## Chmp4b Charged multivesicular body protein 4b in Mus musculus (entries 1 to 234 of 468)

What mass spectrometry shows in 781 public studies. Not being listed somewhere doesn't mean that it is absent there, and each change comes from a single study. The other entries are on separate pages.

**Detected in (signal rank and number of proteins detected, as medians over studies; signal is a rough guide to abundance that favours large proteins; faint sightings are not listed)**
* mast cells | rank 240 of 6600 (1 study)
* BMA3.1A7 cells | rank 260 of 5500 (1 study)
* kidney abscess (Mus musculus with Staphylococcus aureus) | rank 210 of 2100 (1 study)
* MEF cells | rank 360 of 5100 (1 study)
* abscess interface (Mus musculus with Staphylococcus aureus) | rank 240 of 2200 (1 study)
* C2C12 myoblasts | rank 220 of 1700 (1 study)
* hematopoietic progenitor cells | rank 450 of 6600 (1 study)
* inhibitory forebrain neurons | rank 360 of 3800 (1 study)
* renal proximal tubule cells | rank 280 of 2000 (1 study)
* cultured microglia | rank 520 of 7000 (1 study)
* gonadal white adipocytes | rank 560 of 7600 (1 study)
* CD4+ T cells | rank 510 of 6100 (9 studies, middle half 450 to 790)
* BV-2 cells | rank 530 of 6000 (5 studies, 440 to 910)
* intestine | rank 600 of 7600 (3 studies, 320 to 770)
* paw skin | rank 590 of 6900 (2 studies, 52 to 1100)
* Hepa 1-6 cells | rank 570 of 6100 (2 studies, 380 to 770)
* bone marrow inflammatory monocytes | rank 610 of 6700 (1 study)
* circle of Willis | rank 480 of 4000 (1 study)
* lymph node T cells | rank 650 of 7000 (1 study)
* leukemia stem cells | rank 610 of 6100 (2 studies, 300 to 910)
* Hoxb8-derived neutrophils | rank 500 of 3900 (1 study)
* peritoneal macrophages | rank 670 of 6800 (1 study)
* MutuDC cells | rank 670 of 6400 (1 study)
* CD8+ T cells | rank 670 of 6500 (14 studies, middle half 530 to 820)
* bone marrow monocytes | rank 540 of 4100 (1 study)
* late 1-cell embryo | rank 610 of 5200 (2 studies, 530 to 700)
* J774A.1 cells | rank 650 of 5900 (1 study)
* pancreatic cancer cells | rank 720 of 7100 (1 study)
* bone marrow-derived macrophages | rank 560 of 4300 (12 studies, middle half 480 to 1000)
* lung fibroblasts | rank 720 of 7100 (1 study)
* lens | rank 480 of 3100 (2 studies, 410 to 560)
* late 2-cell embryo | rank 630 of 5200 (2 studies, 540 to 720)
* intestinal epithelial cells | rank 750 of 7300 (1 study)
* splenic red pulp macrophages | rank 710 of 6400 (1 study)
* E0771 cells | rank 690 of 6000 (1 study)
* Hoxb8-derived macrophages | rank 650 of 5100 (2 studies, 630 to 680)
* colonic mucus | rank 360 of 1500 (1 study)
* Th2 cells | rank 780 of 7200 (2 studies, 480 to 1100)
* kidney glomerulus | rank 870 of 8800 (1 study)
* preosteoclasts | rank 700 of 5600 (1 study)
* hematopoietic stem cells | rank 680 of 5100 (2 studies, 510 to 840)
* RAW264.7 cells | rank 670 of 4900 (5 studies, 310 to 1300)
* GT1-7 cells | rank 590 of 3700 (1 study)
* hepatoma cells | rank 910 of 8600 (1 study)
* blood myeloid cells | rank 780 of 6000 (1 study)
* thymus | rank 900 of 7800 (3 studies, 760 to 1100)
* frontal cortex | rank 670 of 4200 (3 studies, 420 to 860)
* olfactory bulb | rank 620 of 3600 (3 studies, 420 to 1200)
* forebrain excitatory neurons | rank 710 of 4700 (1 study)
* skin fibroblasts | rank 760 of 5400 (1 study)
* spermatocytes | rank 880 of 7000 (1 study)
* visceral adipose tissue | rank 840 of 6300 (2 studies, 380 to 1300)
* liver-recruited macrophages | rank 730 of 4600 (1 study)
* pericytes | rank 770 of 5000 (1 study)
* activated T cells | rank 520 of 2300 (1 study)
* macrophages | rank 810 of 5500 (2 studies, 640 to 980)
* Th17 cells | rank 740 of 4600 (2 studies, 710 to 770)
* cardiac outflow tract | rank 870 of 6200 (1 study)
* CGR8 cells | rank 860 of 6000 (1 study)
* large intestine | rank 940 of 7300 (1 study)
* Paneth cells | rank 750 of 4600 (1 study)
* MII oocytes | rank 800 of 5200 (3 studies, 600 to 1300)
* microglia | rank 860 of 6000 (9 studies, middle half 580 to 1400)
* Paneth cells (Mus musculus with Salmonella enterica) | rank 760 of 4600 (1 study)
* AML cells | rank 850 of 5600 (1 study)
* tenocytes | rank 890 of 6200 (1 study)
* blood basophils | rank 690 of 3700 (1 study)
* bone marrow-derived dendritic cells (Mus musculus with Murine coronavirus) | rank 580 of 2600 (1 study)
* γδT17 cells | rank 900 of 6100 (1 study)
* Hoxb8 progenitor cells | rank 800 of 4800 (1 study)
* RIL-175 cells | rank 510 of 1900 (1 study)
* pancreatic islets | rank 890 of 5700 (6 studies, 500 to 1100)
* dorsal root ganglion | rank 1000 of 7900 (3 studies, 840 to 2000)
* spinal cord macrophages | rank 1100 of 8400 (1 study)
* round spermatids | rank 920 of 6100 (2 studies, 870 to 980)
* Purkinje cells | rank 610 of 2600 (1 study)
* embryo head | rank 1000 of 7400 (1 study)
* sciatic nerve | rank 880 of 5500 (6 studies, 630 to 1500)
* kidney cortex | rank 500 of 1800 (1 study)
* colon epithelium (Mus musculus with Citrobacter rodentium) | rank 950 of 6300 (1 study)
* activated splenocytes | rank 860 of 5000 (1 study)
* stomach | rank 1100 of 7700 (3 studies, 930 to 1400)
* bone marrow-derived dendritic cells | rank 650 of 2900 (2 studies, 620 to 680)
* distal colon | rank 940 of 6000 (1 study)
* induced regulatory T cells | rank 750 of 3800 (1 study)
* forebrain | rank 840 of 4700 (2 studies, 790 to 890)
* immortalized bone marrow-derived macrophages | rank 830 of 4400 (5 studies, 370 to 2200)
* peritoneal exudate cells | rank 860 of 4700 (1 study)
* cecal submucosal edema | rank 570 of 2100 (1 study)
* T cells | rank 890 of 5100 (4 studies, 640 to 1200)
* blood progenitor cells | rank 1100 of 8300 (1 study)
* lung adenocarcinoma cells | rank 940 of 5500 (1 study)
* dorsal root ganglion macrophages | rank 540 of 1900 (1 study)
* blastocyst | rank 820 of 4200 (5 studies, 720 to 1200)
* spleen | rank 1000 of 6300 (12 studies, middle half 860 to 1300)
* Pfa1 cells | rank 820 of 4100 (1 study)
* bone marrow-derived macrophages (Mus musculus with Mycobacterium avium) | rank 600 of 2100 (1 study)
* marginal zone B cells | rank 910 of 4900 (1 study)
* middle cerebral artery | rank 430 of 1100 (1 study)
* lens fiber cells | rank 620 of 2300 (1 study)
* splenic marginal zone B cells | rank 910 of 4900 (1 study)
* cerebellum | rank 790 of 3600 (11 studies, middle half 550 to 980)
* monocytic MDSCs | rank 570 of 1900 (1 study)
* MPC3 cells | rank 660 of 2500 (1 study)
* preMegE bone marrow progenitors | rank 850 of 4200 (1 study)
* pancreatic epithelial cells | rank 970 of 5400 (1 study)
* cytotoxic T cells | rank 1100 of 6600 (5 studies, 340 to 1200)
* bone marrow | rank 890 of 4400 (4 studies, 580 to 1300)
* natural killer cells | rank 910 of 4600 (2 studies, 510 to 1300)
* CLU177 cells | rank 880 of 4100 (1 study)
* astrocytes | rank 1100 of 6800 (2 studies, 980 to 1300)
* subcutaneous adipose tissue | rank 1100 of 6200 (2 studies, 590 to 1600)
* neural progenitor cells | rank 950 of 4600 (2 studies, 620 to 1300)
* oocytes | rank 740 of 2800 (6 studies, 580 to 1200)
* right atrium | rank 1000 of 5500 (2 studies, 780 to 1300)
* glomerulus | rank 1000 of 5100 (4 studies, 400 to 1700)
* proximal colon | rank 1100 of 5900 (1 study)
* left atrium | rank 1000 of 5300 (2 studies, 900 to 1100)
* pancreas | rank 1200 of 7000 (3 studies, 1100 to 1800)
* primary neurons | rank 1400 of 9200 (1 study)
* embryonic fibroblasts | rank 990 of 4800 (26 studies, middle half 800 to 1200)
* bEnd.3 cells | rank 1000 of 5300 (2 studies, 940 to 1200)
* cortical neurons | rank 1000 of 5200 (8 studies, middle half 760 to 1500)
* femur | rank 1100 of 6200 (1 study)
* retina | rank 800 of 3100 (13 studies, middle half 720 to 1200)
* small cell lung cancer cells | rank 1100 of 5700 (1 study)
* preCFU-E bone marrow progenitors | rank 960 of 4400 (1 study)
* posterior presomitic mesoderm | rank 1200 of 7400 (1 study)
* liver sinusoidal endothelial cells | rank 1200 of 6500 (1 study)
* pancreatic beta cells | rank 760 of 2700 (2 studies, 380 to 1100)
* intestinal organoids | rank 980 of 4600 (3 studies, 900 to 1400)
* spleen T cells | rank 840 of 3300 (1 study)
* AML12 cells | rank 940 of 4100 (3 studies, 840 to 990)
* Ba/F3 cells | rank 1000 of 4900 (3 studies, 810 to 1400)
* osteoclasts | rank 870 of 3400 (1 study)
* somites | rank 1300 of 7500 (1 study)
* muscle stem cells | rank 1100 of 5900 (2 studies, 880 to 1400)
* 8-cell embryo | rank 930 of 3900 (2 studies, 900 to 960)
* thalamus | rank 1400 of 8800 (1 study)
* morula | rank 980 of 4300 (2 studies, 820 to 1100)
* colon | rank 860 of 3300 (12 studies, middle half 780 to 1300)
* gonadal adipose tissue | rank 1200 of 6400 (1 study)
* EpH4 cells | rank 640 of 1800 (1 study)
* lung tumor | rank 1100 of 5000 (2 studies, 810 to 1300)
* subcutaneous white adipose tissue | rank 1200 of 6100 (3 studies, 1200 to 1500)
* right ventricle | rank 1100 of 4900 (3 studies, 1000 to 1400)
* embryo | rank 1100 of 5400 (2 studies)
* fibroblasts | rank 1200 of 6400 (2 studies, 920 to 1500)
* synovial fluid | rank 680 of 2000 (1 study)
* LLC cells | rank 1100 of 5500 (1 study)
* neuroblastoma tumor | rank 1400 of 8200 (2 studies, 990 to 1800)
* back skin dermis | rank 670 of 1900 (1 study)
* bone marrow neutrophils | rank 980 of 4000 (3 studies, 650 to 2700)
* cortical GFP-negative cells | rank 980 of 3900 (2 studies, 820 to 1100)
* head | rank 1200 of 5800 (1 study)
* naive CD8+ T cells | rank 1100 of 4700 (2 studies, 490 to 1700)
* spinal cord | rank 890 of 3300 (5 studies, 510 to 1100)
* anterior presomitic mesoderm | rank 1400 of 7500 (1 study)
* ileum | rank 980 of 3800 (2 studies, 950 to 1000)
* kidney tubules | rank 1200 of 6100 (2 studies, 1100 to 1400)
* prostate | rank 890 of 3100 (2 studies, 790 to 980)
* activated B cells | rank 1400 of 7800 (2 studies, 1100 to 1700)
* thoracic aorta | rank 1400 of 7900 (1 study)
* sublingual gland | rank 1000 of 3900 (1 study)
* lung neutrophils | rank 1000 of 4000 (2 studies, 840 to 1200)
* cortico-hippocampal neurons | rank 1000 of 3800 (1 study)
* reticulocytes | rank 720 of 2000 (1 study)
* left ventricle | rank 1100 of 4800 (5 studies, 1000 to 1400)
* brainstem | rank 1100 of 5000 (2 studies, 810 to 1500)
* cerebral cortex | rank 1200 of 5000 (13 studies, middle half 1100 to 1400)
* 4-cell embryo | rank 980 of 3600 (2 studies, 780 to 1200)
* calvarial osteoblasts | rank 1100 of 4800 (1 study)
* cecum | rank 1100 of 4200 (1 study)
* pancreatic cancer organoids | rank 1200 of 5100 (1 study)
* midbrain | rank 1200 of 5100 (1 study)
* pre-B cells | rank 900 of 3000 (2 studies, 880 to 920)
* colon crypt stem cells | rank 660 of 1600 (1 study)
* peripheral nerve | rank 900 of 2900 (1 study)
* skin | rank 870 of 2700 (3 studies, 770 to 1200)
* prefrontal cortex | rank 1300 of 5600 (4 studies, 1100 to 1400)
* RAW264.7 cells (Mus musculus with Streptococcus suis) | rank 890 of 2800 (1 study)
* B cells | rank 1300 of 6000 (3 studies, 1200 to 3200)
* Hoxb8-FL cells | rank 860 of 2600 (1 study)
* B16 cells | rank 1300 of 5600 (1 study)
* spermatogonia | rank 1300 of 5900 (2 studies, 1100 to 1500)
* soleus muscle | rank 1100 of 4200 (7 studies, 420 to 2400)
* 3T3-L1 adipocytes | rank 810 of 2200 (1 study)
* rectus femoris muscle | rank 900 of 2700 (1 study)
* peritoneal mast cells | rank 1200 of 4700 (1 study)
* NIH-3T3 cells | rank 1200 of 4900 (7 studies, 590 to 1400)
* iKras PDAC cells | rank 1300 of 5100 (1 study)
* colon absorptive progenitor cells | rank 710 of 1600 (1 study)
* hypothalamus | rank 1100 of 3900 (9 studies, middle half 880 to 1100)
* gastruloids | rank 1300 of 5000 (1 study)
* pelvis | rank 1400 of 6100 (1 study)
* naive CD4+ T cells | rank 990 of 3100 (3 studies, 830 to 2200)
* primary hepatocytes | rank 1300 of 4900 (2 studies, 940 to 1600)
* splenic CD4+ T cells | rank 740 of 1700 (1 study)
* saliva | rank 940 of 2700 (1 study)
* small intestine epithelium | rank 1200 of 4200 (2 studies, 540 to 1800)
* 1-cell embryo | rank 900 of 2500 (1 study)
* ear dermis | rank 800 of 2000 (1 study)
* mammary tumor cells | rank 950 of 2800 (2 studies, 860 to 1000)
* small intestine | rank 1400 of 6000 (2 studies, 1300 to 1500)
* testis | rank 1300 of 5200 (9 studies, middle half 1300 to 1500)
* submandibular gland | rank 1100 of 3900 (1 study)
* reprogrammed hepatocytes | rank 1100 of 3800 (1 study)
* small mesenteric artery | rank 600 of 1100 (1 study)
* heart left ventricle | rank 1200 of 4200 (3 studies, 930 to 1400)
* neocortex | rank 1300 of 5100 (1 study)
* brain | rank 1300 of 5000 (43 studies, middle half 1100 to 1600)
* colon enterocytes | rank 720 of 1500 (1 study)
* podocytes | rank 1400 of 5500 (2 studies, 1300 to 1400)
* lung | rank 1300 of 5000 (21 studies, middle half 1100 to 1600)
* jejunum | rank 1400 of 5400 (3 studies, 780 to 1600)
* hippocampus | rank 1200 of 4200 (43 studies, middle half 1100 to 1600)
* embryonic stem cells | rank 1300 of 4900 (26 studies, middle half 1200 to 1600)
* forearm bone | rank 1500 of 6400 (1 study)
* aorta | rank 1100 of 3600 (5 studies, 540 to 1600)
* gastric epithelial cells | rank 1300 of 4400 (1 study)
* diaphragm | rank 1500 of 6100 (1 study)
* striatum | rank 1400 of 5400 (8 studies, middle half 720 to 1600)
* superior mesenteric artery | rank 970 of 2400 (1 study)
* cardiac endothelial cells | rank 910 of 2100 (1 study)
* colon epithelial cells | rank 1400 of 4700 (5 studies, 850 to 1700)
* Pfa1 embryonic fibroblasts | rank 860 of 1900 (1 study)
* neural retina | rank 1600 of 6200 (2 studies, 1200 to 1900)
* muscle | rank 1200 of 3500 (2 studies, 800 to 1600)
* extensor digitorum longus muscle | rank 1200 of 3400 (2 studies, 1100 to 1300)
* immortalized macrophages | rank 1200 of 3400 (2 studies, 470 to 1900)
* alveolar macrophages | rank 1300 of 4000 (1 study)
* colon secretory progenitor cells | rank 690 of 1100 (1 study)
* Neuro-2a cells | rank 1700 of 6900 (3 studies, 1400 to 2000)
* gastrocnemius muscle | rank 1200 of 3400 (5 studies, 1100 to 2000)